IFRD2 Interferon-related developmental regulator 2, Homo sapiens

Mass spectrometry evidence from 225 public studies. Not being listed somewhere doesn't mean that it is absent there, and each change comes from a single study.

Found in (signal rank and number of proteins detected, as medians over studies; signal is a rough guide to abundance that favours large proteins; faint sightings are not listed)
CHP-212 cells  no. 820 of 1900 (1 study)
KM12 cells  no. 1600 of 6700 (1 study)
trophectoderm-like cells  no. 2300 of 8600 (1 study)
urothelial cells  no. 2600 of 7500 (1 study)
urothelial cells (Homo sapiens with BK polyomavirus)  no. 2700 of 7500 (1 study)
sperm  no. 2600 of 6800 (2 studies)
exocrine pancreas  no. 2600 of 6700 (1 study)
pancreatic islets  no. 2300 of 4700 (1 study)
glioma stem cells  no. 2900 of 7000 (1 study)
PSN1 cells  no. 3400 of 8900 (1 study)
DU145 cells  no. 2900 of 6200 (2 studies, 2800 to 3000)
SK-MEL-147 cells  no. 3300 of 8000 (1 study)
T-REx-293 cells  no. 3500 of 8900 (1 study)
lymphoma cell lines  no. 3600 of 9100 (1 study)
HEK293T cells (Homo sapiens with Severe acute respiratory syndrome coronavirus 2)  no. 2700 of 5200 (1 study)
HCT-15 cells  no. 2800 of 5400 (1 study)
VCaP cells  no. 3200 of 7100 (1 study)
KM12SM cells  no. 3100 of 6700 (1 study)
IMR-90 cells  no. 3400 of 7500 (1 study)
iPSC-derived endothelial cells  no. 3300 of 6700 (1 study)
LNCaP cells  no. 3200 of 6400 (4 studies, 2500 to 4500)
U2OS cells  no. 3500 of 7500 (6 studies, 2500 to 5400)
A375 cells  no. 3500 of 7400 (6 studies, 3200 to 5000)
RKO cells  no. 3400 of 7100 (4 studies, 2400 to 4000)
BLM cells  no. 3600 of 7700 (1 study)
Flp-In T-REx 293 cells  no. 3800 of 8300 (1 study)
1321N1 cells  no. 4300 of 11000 (1 study)
HEK293 Flp-In cells  no. 3800 of 8400 (1 study)
K029A cells  no. 3400 of 6600 (1 study)
Kasumi-1 cells  no. 2700 of 4200 (1 study)
AML cells  no. 3500 of 6600 (1 study)
A375R cells  no. 3200 of 5600 (1 study)
NCI-H1975 cells  no. 3800 of 7900 (1 study)
SW480 cells  no. 3800 of 7900 (5 studies, 2800 to 5200)
cultured cancer cells  no. 4000 of 8300 (1 study)
MDA-MB-231 cells  no. 3600 of 6900 (8 studies, middle half 3100 to 4400)
SCC13 cells  no. 2900 of 4400 (1 study)
RPE-1 cells  no. 3000 of 4600 (1 study)
HAP1 cells  no. 3800 of 7300 (6 studies, 3100 to 4900)
U-87 MG cells  no. 3900 of 7900 (2 studies, 2800 to 5000)
MEG-01 cells  no. 3800 of 7300 (2 studies, 2800 to 4800)
cholangiocytes  no. 3900 of 7500 (1 study)
SUM159PT cells  no. 3600 of 6400 (3 studies, 2100 to 3600)
OVCAR-8 cells  no. 3600 of 6600 (1 study)
MIA PaCa-2 cells  no. 3700 of 6900 (4 studies, 2500 to 5200)
KM12C cells  no. 3700 of 6800 (1 study)
primary hepatocytes  no. 3300 of 5400 (2 studies)
colon cancer cells  no. 3600 of 6100 (1 study)
HEK293T cells  no. 4000 of 7300 (15 studies, middle half 3200 to 4400)
HL-60 cells  no. 3500 of 5600 (2 studies, 3000 to 4000)
GP2d cells  no. 3700 of 6200 (1 study)
pancreas  no. 3700 of 6200 (1 study)
H1299 cells  no. 4100 of 7500 (2 studies, 3700 to 4500)
HEK293 cells  no. 4200 of 7700 (16 studies, middle half 3100 to 4800)
renal proximal tubular epithelial cells (Homo sapiens with BK polyomavirus)  no. 4200 of 7500 (1 study)
SNU-C5 cells (Homo sapiens with Escherichia coli)  no. 4600 of 9100 (1 study)
A2780 cells  no. 4200 of 7600 (2 studies)
NCI-H929 cells  no. 4500 of 8500 (1 study)
NCI-H660 cells  no. 4700 of 9500 (1 study)
renal proximal tubular epithelial cells  no. 4200 of 7500 (1 study)
MCF10A cells  no. 4500 of 8400 (2 studies, 4100 to 4900)
HCT116 cells  no. 4400 of 8100 (8 studies, middle half 4100 to 4800)
Flp-In 293 cells  no. 4300 of 7700 (1 study)
1BR3-hTERT cells  no. 4200 of 7400 (1 study)
aortic endothelial cells  no. 4600 of 8600 (1 study)
induced pluripotent stem cells  no. 4400 of 7800 (8 studies, middle half 3900 to 5000)
GAMG cells  no. 4100 of 7000 (2 studies, 3500 to 4800)
DLD-1 cells  no. 4800 of 9300 (2 studies, 3800 to 5800)
jejunal enteroids  no. 4100 of 6700 (1 study)
NB4 cells  no. 3900 of 6000 (1 study)
PC-3 cells  no. 4600 of 8300 (2 studies, 4200 to 4900)
lung adenocarcinoma cells  no. 4300 of 7100 (2 studies, 3900 to 4600)
SaOS-2 cells  no. 4200 of 7000 (1 study)
dermal fibroblasts  no. 3900 of 6100 (2 studies, 3600 to 4300)
MCF7 cells  no. 4400 of 7600 (4 studies, 2700 to 5900)
LPS141 cells  no. 4600 of 8200 (1 study)
A549 cells  no. 4400 of 7300 (12 studies, middle half 4100 to 5000)
SNU-C5 cells  no. 4600 of 8000 (1 study)
brain endothelial cells  no. 4700 of 8500 (1 study)
HUVEC  no. 4700 of 8500 (3 studies, 3700 to 5800)
A549 cells (Homo sapiens with Human adenovirus C serotype 5)  no. 3800 of 5600 (1 study)
OV81.2 cells  no. 4400 of 7200 (1 study)
iPSC-derived macrophages  no. 4900 of 9100 (1 study)
LS1034 cells  no. 4600 of 7900 (1 study)
SW620 cells  no. 4400 of 7300 (2 studies, 3600 to 5300)
OCI-AML5 cells  no. 4000 of 5900 (1 study)
kidney endothelial cells  no. 4800 of 8500 (1 study)
lung endothelial cells  no. 4800 of 8500 (1 study)
LM2 cells  no. 4500 of 7400 (1 study)
A549 cells (Homo sapiens with Simian adenovirus Y25 with Severe acute respiratory syndrome coronavirus 2)  no. 4200 of 6400 (1 study)
jejunal mucosa  no. 4200 of 6400 (1 study)
JJN-3 cells  no. 4800 of 8400 (1 study)
cultured breast cell line  no. 4400 of 6900 (1 study)
MM.1S cells  no. 4100 of 6200 (4 studies, 3000 to 5300)
Jurkat cells  no. 4600 of 7500 (3 studies, 3800 to 5200)
HepG2 cells  no. 4800 of 8400 (4 studies, 3500 to 5400)
QBI-293 cells  no. 4400 of 7000 (1 study)
KG-1 cells  no. 4100 of 6000 (1 study)
U1 cells (Homo sapiens with Human immunodeficiency virus 1)  no. 4300 of 6400 (1 study)
Huh7 cells  no. 5400 of 10000 (2 studies, 4100 to 6700)
HT-29 cells  no. 4900 of 8300 (2 studies, 3600 to 6100)
Ramos cells  no. 4500 of 6800 (1 study)
MV4-11 cells  no. 4600 of 7400 (3 studies, 4000 to 4800)
NCI-H1568 cells  no. 4600 of 7200 (1 study)
prostate cancer cells  no. 5300 of 9600 (1 study)
K562 cells  no. 4700 of 7600 (6 studies, 3900 to 5400)
LS180 cells  no. 5700 of 11000 (1 study)
colorectal tumor  no. 5500 of 10000 (1 study)
endothelial colony forming cells  no. 5000 of 8300 (1 study)
A431 cells  no. 4900 of 7900 (1 study)
MDA-MB-468 cells  no. 5700 of 11000 (1 study)
colorectal cancer organoids  no. 4400 of 6400 (1 study)
TIG-3 cells  no. 4500 of 6700 (1 study)
PANC-1 cells  no. 4900 of 7800 (1 study)
SK-MEL-2 cells  no. 5000 of 8000 (1 study)
HT-1080 cells  no. 5200 of 8500 (2 studies, 4400 to 5900)
OCI-Ly1 cells  no. 5100 of 7900 (1 study)
liver endothelial cells  no. 5200 of 8400 (1 study)
NCI-H2030 cells  no. 5100 of 7900 (1 study)
THP-1 macrophages  no. 4900 of 7100 (1 study)
THP-1 macrophages (Homo sapiens with Vaccinia virus)  no. 4900 of 7200 (1 study)
blood outgrowth endothelial cells  no. 5300 of 8300 (1 study)
SH-SY5Y cells  no. 5500 of 8900 (4 studies, 4700 to 5800)
HaCaT cells  no. 5400 of 8400 (1 study)
embryonic stem cells  no. 5300 of 8000 (2 studies, 4800 to 5700)
WM239A cells  no. 5000 of 7200 (1 study)
cardiac endothelial cells  no. 5400 of 8400 (1 study)
LP-1 cells  no. 5400 of 8100 (1 study)
NALM-6 cells  no. 5400 of 8100 (1 study)
HMy2.C1R cells  no. 5300 of 7700 (1 study)
OPM-2 cells  no. 5500 of 8100 (1 study)
foreskin fibroblasts  no. 5800 of 9000 (1 study)
SW1463 cells  no. 5700 of 8600 (1 study)
ovarian tumor  no. 5800 of 8900 (1 study)
A549 cells (Homo sapiens with Influenza A virus)  no. 5700 of 8600 (1 study)
SEM cells  no. 5700 of 8100 (1 study)
D283 Med cells  no. 6200 of 9600 (1 study)
embryoid bodies  no. 6600 of 9500 (1 study)

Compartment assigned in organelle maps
nucleus  U2OS cells, Flp-In 293 cells

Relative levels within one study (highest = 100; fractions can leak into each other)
haematopoietic and lymphoid cancer cell lines 100, large intestine cancer cell lines 71, thyroid cancer cells 70, liver cancer cell lines 65, down to autonomic ganglia cancer cell lines 38
RKO cells 100, induced pluripotent stem cells 64, HT-29 cells 40
MN-60 cells 100, 697 cells 67, ALL-PO cells 61, Kasumi-2 cells 61, down to COG-LL-355h cells 29
SK-MEL-147 cells 100, BLM cells 81, NCI-H1975 cells 75, LPS141 cells 50, down to MCF7 cells 19
MIA PaCa-2 cells 100, HPAC cells 6, SW1990 cells 4, AsPC-1 cells 4, down to PANC-1 cells 1

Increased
tubercidin vs DMSO, SARS-CoV infected [human A549-ACE2 cells]: 1.5× (n=4)
LPS (24 h) vs untreated [differentiated polarized monolayers of human ARPE-19 cells]: 1.3× (n=3)
EBV infection (2 days) vs uninfected [primary B cells isolated from human peripheral blood and cultured]: 1.5× (n=3)
EBV infection (4 days) vs uninfected [primary B cells isolated from human peripheral blood and cultured]: 1.4× (n=3)
alpha variant SARS-CoV-2 (7 days) vs not infected [human Calu-3 lung adenocarcinoma cells]: 1.5× (n=3)
NCGC-6782 (1 µM, 24 h) vs DMSO [human HT-1080 cells]: 1.6× (n=4)
dengue virus 2 infection vs mock, in empty-vector control cells [human Huh7.5 hepatoma cells transduced with lentivirus]: quantified only in control DENV (n=5)
iPSC 201B7 vs parental dermal fibroblasts [human induced pluripotent stem cells 201B7 vs human dermal fibroblasts HDF1388 in culture]: 1.6× (n=3)
live pathobiont cocktail (24 h) vs no treatment [preterm infant-derived intestinal epithelial organoid monolayers]: quantified only in live pathobionts (n=3)
pitavastatin plus GGPP vs pitavastatin alone, in BRAF-inhibitor resistant cells [human K029A melanoma cells]: 1.4× (n=3)
LNCaP prostate cancer cells vs benign RWPE-1 cells, both in MEM [human LNCaP prostate cancer cells vs human RWPE-1 benign prostate epithelial cells]: 1.8× (n=3)
stimulation (anti-CD3/CD28, IL-12, IL-18, 18 h) vs IL-2 only [IL-2 expanded human MAIT cells isolated from blood and cultured]: 3.1× (n=4)
KSFM vs MEM culture medium in RWPE-1 cells [human RWPE-1 benign prostate epithelial cells]: 2.3× (n=3)
rosiglitazone vs DMSO (8 days) [in vitro differentiated human SGBS adipocytes]: 1.6× (n=3)
10 µM TBBPA vs DMSO (8 days) [in vitro differentiated human SGBS adipocytes]: 1.7× (n=4)
10 µM ALGERNON (72 h) vs untreated [human U251 glioblastoma cells]: 1.6× (n=3)
CPSF6 knockdown vs non-silencing control, both at 32 °C [human U-2 OS osteosarcoma cells]: 1.6× (n=4)
32 °C vs 37 °C in CPSF6 knockdown cells [human U-2 OS osteosarcoma cells]: 1.7× (n=4)

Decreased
6 Gy irradiation (48 h) vs untreated, in PBRM1 knockout cells [human 1BR3-hTERT immortalized fibroblasts]: 2.2× (n=2)
gefitinib (48 h) vs untreated, both with control siRNA [human A431 epidermoid carcinoma cells]: 1.8× (n=3)
gefitinib (48 h) vs untreated, both with BCL6 siRNA [human A431 epidermoid carcinoma cells]: 1.5× (n=3)
NS1 G184R vs NS1 G184 virus (dsRNA-binding mutant, F103/M106 background) [human A549 cells]: quantified only in dsRBD mutant FM G184 (n=6)
EBV infection (28 days) vs uninfected [primary B cells isolated from human peripheral blood and cultured]: 1.5× (n=3)
24 h after induction vs uninduced, both DMSO vehicle [chromatin fraction of human BLaER1 cells]: quantified only in 0 h DMSO (n=3)
covalent PIN1 inhibitor CL71 vs DMSO [cultured human cells]: 1.4× (n=2)
embryoid bodies vs iPSCs [embryoid bodies differentiated from human hi12 iPSCs vs human hi12 induced pluripotent stem cells]: 1.9× (n=3)
embryoid body differentiation vs undifferentiated stem cells [embryoid bodies differentiated from human H9 embryonic stem cells vs human H9 embryonic stem cells]: 1.4× (n=3)
embryoid body differentiation vs undifferentiated stem cells [embryoid bodies differentiated from human HS980 embryonic stem cells vs human HS980 embryonic stem cells]: 1.4× (n=3)
doxycycline-induced EWSR1-FLI1 knockdown vs untreated [human EW-7 Ewing sarcoma cells with doxycycline-inducible EWSR1-FLI1 shRNA]: 1.5× (n=3)
5 µM FRB44 vs untreated [patient-derived GNS166 glioma stem cells cultured as adherent neural stem cell cultures]: 2.1× (n=4)
5 µM FRB56 vs untreated [patient-derived GNS166 glioma stem cells cultured as adherent neural stem cell cultures]: 2.3× (n=4)
CB039 (24 h) vs DMSO [human HCT-116 colon cancer cells]: 1.5× (n=4)
indisulam (24 h) vs DMSO [human HCT116 cells]: 1.8× (n=6)
chronic heat stress 39 °C for 1 day vs 37 °C, wild type [human HEK293T cells]: 1.6× (n=3)
chronic heat stress 39 °C for 4 days vs 37 °C, wild type [human HEK293T cells]: 2.2× (n=3)
chronic heat stress 39 °C for 1 day vs 37 °C, Hsp90α knockout [human HEK293T cells]: 1.8× (n=3)
chronic heat stress 39 °C for 4 days vs 37 °C, Hsp90α knockout [human HEK293T cells]: 2.7× (n=3); this study has 2 more such comparisons
miR-34a vs negative control siRNA [human HEK293T cells]: 1.3× (n=5)
venetoclax-azacitidine resistant subline vs parental [human HL-60 acute myeloid leukemia cells]: 1.9× (n=4)
miR-940 overexpression vs control pre-miR transfection [human HT-1080 fibrosarcoma cells]: 3× (n=4)
RSL3 vs vehicle (DMSO) [human HT-1080 fibrosarcoma cells]: 1.3× (n=3)
day 1 vs day 0 of neuronal differentiation [H9 human embryonic stem cells differentiating into induced neurons by NGN2 induction]: 2.3× (n=2)
day 2 vs day 0 of neuronal differentiation [H9 human embryonic stem cells differentiating into induced neurons by NGN2 induction]: 2.6× (n=2)
day 4 vs day 0 of neuronal differentiation [H9 human embryonic stem cells differentiating into induced neurons by NGN2 induction]: 4.9× (n=2)
day 6 vs day 0 of neuronal differentiation [H9 human embryonic stem cells differentiating into induced neurons by NGN2 induction]: 6.4× (n=2); this study has 3 more such comparisons
day 7 of neuronal induction vs undifferentiated iPSCs [human iPSC-derived cells carrying doxycycline-inducible NGN2, cultured feeder-free]: quantified only in iPSC (n=3)
day 14 of neuronal induction vs undifferentiated iPSCs [human iPSC-derived cells carrying doxycycline-inducible NGN2, cultured feeder-free]: quantified only in iPSC (n=3)
day 3 of neuronal differentiation vs undifferentiated iPSCs [human KOLF2.1J iPSCs differentiated into neurons in culture]: 2.6× (n=5)
day 10 of neuronal differentiation vs undifferentiated iPSCs [human KOLF2.1J iPSCs differentiated into neurons in culture]: 8.8× (n=5)
day 7 of differentiation vs day 0 iPSCs [human Ff-I01 iPSCs differentiated into hepatocyte-like cells in 2D culture]: 1.9× (n=3)
day 9 of differentiation vs day 0 iPSCs [human Ff-I01 iPSCs differentiated into hepatocyte-like cells in 2D culture]: 2.4× (n=3)
day 11 of differentiation vs day 0 iPSCs [human Ff-I01 iPSCs differentiated into hepatocyte-like cells in 2D culture]: 2.2× (n=3)
day 13 of differentiation vs day 0 iPSCs [human Ff-I01 iPSCs differentiated into hepatocyte-like cells in 2D culture]: 3.2× (n=3); this study has 2 more such comparisons
pitavastatin (24 h) vs DMSO, in BRAF-inhibitor resistant cells [human K029A melanoma cells]: 1.3× (n=3)
pitavastatin (24 h) vs DMSO, in LacZ-expressing cells [chronically BRAF-inhibitor adapted human K029A melanoma cells]: 1.5× (n=3)
day 15 of differentiation vs day 0, wild type [human LUHMES cells differentiated towards neurons in culture]: quantified only in WT day 0 (n=3)
TGF-β1 (10 days) vs untreated [human MCF10A cells]: 1.4× (n=2)
long-term estrogen-deprived (LTED) vs parental, both serum-starved and unstimulated [human MCF7 breast cancer cells]: 2× (n=3)
long-term estrogen-deprived (LTED) cells in their own estrogen-free medium vs parental cells in normal medium [human MCF7 breast cancer cells]: 2.3× (n=3)
tamoxifen-resistant (TAMR) cells with 4-hydroxytamoxifen vs parental cells in normal medium [human MCF7 breast cancer cells]: 1.5× (n=3)
long-term estrogen deprivation vs parental regular medium [human MCF7 breast cancer cells]: 1.9× (n=3)
PLXNB2 siRNA knockdown vs control siRNA, both as clusters [human MDA-MB-231 breast cancer cells]: 1.8× (n=3)
cisplatin-resistant vs cisplatin-sensitive [human MDA-MB-231 triple-negative breast cancer cells]: 1.8× (n=3)
palbociclib (7 days) vs DMSO, in serum-containing medium [human MDA-MB-231 breast cancer cells]: 3.4× (n=2)
palbociclib (7 days) vs DMSO, serum-free medium for the last 24 h [human MDA-MB-231 breast cancer cells]: 1.9× (n=3)
radioresistant vs parental (radiosensitive) [human MDA-MB-231 triple-negative breast cancer cells]: 1.7× (n=3)
doxycycline-induced EWSR1-FLI1 knockdown vs untreated [human MHH-ES-1 Ewing sarcoma cells with doxycycline-inducible EWSR1-FLI1 shRNA]: 1.8× (n=3)
RMC-7977 (24 h) vs DMSO [human PANC-1 pancreatic cancer cells]: 2.5× (n=3)
RMC-7977 (168 h) vs DMSO [human PANC-1 pancreatic cancer cells]: 2.9× (n=3)
day 3 vs day 0 of neuronal induction, 2D culture [human ReNcell neural stem cells differentiated into neurons]: 1.8× (n=2)
day 8 vs day 0 of neuronal induction, 2D culture [human ReNcell neural stem cells differentiated into neurons]: 2.6× (n=2)
day 18 vs day 0 of neuronal induction, 2D culture [human ReNcell neural stem cells differentiated into neurons]: 2.4× (n=2)
day 3 vs day 0 of neuronal induction, 3D culture [human ReNcell neural stem cells differentiated into neurons]: 1.4× (n=2)
differentiated vs undifferentiated, wild type [human SH-SY5Y neuroblastoma cells]: 2.5× (n=3)
FT671 vs DMSO, undifferentiated [human SH-SY5Y neuroblastoma cells]: 2.9× (n=3)
40 nM bis-HTE-dd-cGAMP for 18 h vs untreated [human THP-1 monocytic cells]: 1.7× (n=4)
2% DMSO vs N2B27 medium without DMSO [human naive pluripotent stem cells differentiated in 2D culture toward trophectoderm]: 2.6×
prostratin vs untreated [human U1 promonocytic cells latently infected with HIV-1]: 1.8× (n=3)
DON vs untreated [human U1 promonocytic cells latently infected with HIV-1]: 1.4× (n=3)
DON plus prostratin vs untreated [human U1 promonocytic cells latently infected with HIV-1]: 1.7× (n=3)
prostratin vs untreated [human U937 promonocytic cells]: 1.5× (n=3)
1 nM R1881 for 28 h vs DMSO [human VCaP prostate cancer cells after 2 days in hormone-deprived medium]: 1.7× (n=3)

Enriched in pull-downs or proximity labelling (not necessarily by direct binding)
Nsp1 pull-down vs control pull-down [affinity purifications from human cells expressing SARS-CoV-2 Nsp1]: quantified only in Nsp1 (n=3)
G73,74A FUBI-eS30-StHA pull-down vs HASt-GFP pull-down [StrepTactin pull-downs from human HEK293 Flp-In T-REx cells]: quantified only in G73,74A mutant (n=3)
G74V FUBI-eS30-StHA pull-down vs HASt-GFP pull-down [StrepTactin pull-downs from human HEK293 Flp-In T-REx cells]: quantified only in G74V mutant (n=3)
TurboID-CSN5 with biotin vs without biotin [streptavidin pull-downs from human RPMI8226 cells expressing TurboID-CSN5]: 2.1× (n=3)

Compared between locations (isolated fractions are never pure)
nucleus vs cytosol, resting cells [Homo sapiens CD4+ T cells]: 5.7× lower (n=3)
membrane/organelle fraction vs cytosol, resting cells [Homo sapiens CD4+ T cells]: 4.3× lower (n=3)
hiPS cells vs HEK293 cells, both carrying inducible KRAB-dCas9 [Homo sapiens]: 4× lower (n=3)
islets vs exocrine tissue, non-pregnant [Homo sapiens]: 3.3× lower (n=6)
RKO cells vs iPSCs [Homo sapiens]: 1.6× higher (n=3)

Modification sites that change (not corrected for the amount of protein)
S29 phosphorylation (Q12894): copanlisib (24 h) vs vehicle control (24 h) [human pancreatic ductal adenocarcinoma cells]: 2.3× lower (n=3)
S29 phosphorylation (Q12894): copanlisib plus subasumstat (24 h) vs vehicle control (24 h) [human pancreatic ductal adenocarcinoma cells]: 2.6× lower (n=3)
S31 and/or S32 phosphorylation (Q12894): copanlisib plus subasumstat (24 h) vs vehicle control (24 h) [human pancreatic ductal adenocarcinoma cells]: 1.6× lower (n=3)